## Tg, Thyroglobulin, Mus musculus

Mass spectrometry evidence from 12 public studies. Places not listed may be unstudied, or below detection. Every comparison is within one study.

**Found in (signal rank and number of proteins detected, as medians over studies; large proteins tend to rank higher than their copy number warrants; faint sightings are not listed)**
* bone marrow stromal cells — no. 300 of 800 (1 study)
* blood plasma — no. 590 of 1900 (2 studies, 540 to 640)
* Hoxb8-FL cells — no. 1800 of 2600 (1 study)
* primary myoblasts — no. 3100 of 6000 (1 study)
* Th17 cells — no. 3300 of 6000 (1 study)
* round spermatids — no. 3600 of 7000 (1 study)
* calvaria — no. 2900 of 4600 (1 study)
* Th2 cells — no. 4900 of 7200 (1 study)

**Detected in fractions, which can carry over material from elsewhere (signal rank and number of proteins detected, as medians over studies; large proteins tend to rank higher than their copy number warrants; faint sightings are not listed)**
* MIN6 cells, extracellular vesicles — no. 200 of 1100 (1 study)
* C2C12 cells, extracellular vesicles — no. 150 of 540 (1 study)
* bone marrow neutrophils, neutrophil extracellular traps (Mus musculus with SFTS virus) — no. 780 of 4200 (1 study)

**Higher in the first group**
* early diplotene vs late pachytene spermatocytes [sorted male germ cells from mouse testis]: 1.6x (n=3)